Metabolites in blood plasma of wild-type mice measured by HILIC LC-MS (positive mode)

Plasma from adult wild-type mice, 15–17 weeks old and of both sexes, on a standard diet was extracted with cold 80% methanol and profiled by HILIC LC-MS. These animals are controls for mice lacking ALDH7A1, an enzyme of lysine catabolism.

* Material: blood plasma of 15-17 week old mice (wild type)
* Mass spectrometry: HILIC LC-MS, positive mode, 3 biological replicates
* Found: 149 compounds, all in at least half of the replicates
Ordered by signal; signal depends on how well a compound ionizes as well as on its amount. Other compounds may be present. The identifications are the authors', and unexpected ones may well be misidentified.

Rank,Name
1,Lactic acid
2,Creatine
3,Carnitine
4,Glutamine
5,CAR 2:0
6,Alanine or Sarcosine
7,Glucose
8,Proline
9,Arginine
10,Glycerophosphocholine
11,Citrulline
12,Choline
13,Malic acid
14,Taurine
15,Tyrosine
16,Tryptophan
17,Octopamine
18,Threonine
19,Uric acid
20,CAR 4:0
21,Valine
22,Ascorbic acid
23,Lysine
24,Nicotinamide
25,Methionine
26,Pantothenic acid
27,2-Oxoglutaric acid
28,Indoxyl sulfate
29,Phosphocholine
30,N-Acetylaspartic acid
31,Ornithine
32,Asparagine
33,Glutamic acid
34,Cystine
35,Glycine
36,3-Ureidopropionic acid
37,2-Hydroxyisobutyric acid
38,Cytidine
39,Succinic acid
40,Dimethylarginine
41,CAR 3:0
42,cis-Aconitic acid
43,2-Hydroxyglutaric acid
44,N-Acetyltryptophan
45,Methylthioadenosine
46,N-Acetylalanine
47,Allantoin
48,Uridine
49,Hippuric acid
50,CAR 5:0
51,"N6,N6,N6-Trimethyllysine"
52,Guanidinoacetic acid
53,Deoxycarnitine
54,Fumaric acid
55,Serine
56,2-Aminoadipic acid
57,Citric acid or Isocitric acid
58,Betaine
59,N6-Acetyllysine
60,Phosphocreatine
61,N-Acetylglutamic acid
62,Leucine
63,Indole-3-lactic acid
64,Orotic acid
65,4-Guanidinobutanoic acid
66,Bilirubin
67,Indole-3-pyruvic acid
68,Galactitol
69,Glucose 6-phosphate
70,Aspartic acid
71,Carnosine
72,Inosine
73,1-Methyladenosine
74,Ribose 5-phosphate
75,Isoleucine
76,Pyroglutamic acid
77,Cytosine
78,Phosphoethanolamine
79,Guanidinosuccinic acid
80,Deoxyuridine
81,1-Methylnicotinamide
82,"2,3-Dihydroxybenzoic acid"
83,Thymidine
84,Hypotaurine
85,Homocitrulline
86,N-Acetylphenylalanine
87,N-Acetylmethionine
88,1-Methylhistidine
89,3-Methylhistidine
90,10-Hydroxydecanoic acid
91,Glutathione disulfide
92,Kynurenine
93,Hypoxanthine
94,CAR 16:0
95,4-Pyridoxic acid
96,Glucaric acid or Galactaric acid
97,N-Acetylglycine
98,3-Hydroxy-3-methylglutaric acid
99,N-Formylmethionine
100,Glyceric acid
101,Methyl galactoside
102,2-Hydroxyphenylacetic acid or Guaiacol or Mandelic acid
103,Kynurenic acid
104,Cystathionine
105,3-(2-Hydroxyphenyl)propanoic acid
106,N-Acetylasparagine
107,Argininosuccinic acid
108,Imidazoleacetic acid
109,cAMP
110,Anserine
111,Gluconic acid or Gluconolactone
112,Xanthine
113,3-Methyl-2-oxobutanoic acid
114,Riboflavin
115,Guanosine
116,CAR 12:0
117,Glycerol 3-phosphate
118,Quinaldic acid
119,Piperideine-6-carboxylic acid or Piperideine-2-carboxylic acid
120,S-Adenosylhomocysteine
121,Pipecolic acid
122,Oxalic acid
123,Benzylamine
124,Threitol
125,Quinolinic acid
126,Diaminopimelic acid
127,Glucosamine
128,Tartaric acid
129,2-Oxoadipic acid
130,S-Adenosylmethionine
131,Xanthurenic acid
132,Xanthosine
133,Maleic acid
134,Uracil
135,Creatinine
136,2-Aminoisobutyric acid
137,beta-Glycerophosphoric acid
138,Saccharopine
139,Fructose 6-phosphate
140,Dihydrobiopterin
141,Ethylmalonic acid
142,Ophthalmic acid
143,Methylglutaric acid
144,2-Phosphoglyceric acid
145,3-Phosphoglyceric acid
146,6-Oxopipecolic acid
147,Phosphoenolpyruvic acid
148,"3,4-Dihydroxyphenylacetic acid"
149,Dihydroxyacetone phosphate

Circulating fuels and amino acids dominate the list: lactate, glucose, glutamine, alanine and proline, together with carnitine and acetylcarnitine. Uric acid, indoxyl sulfate and bilirubin are also detected. Lactate in plasma can be raised by how the blood is collected and handled.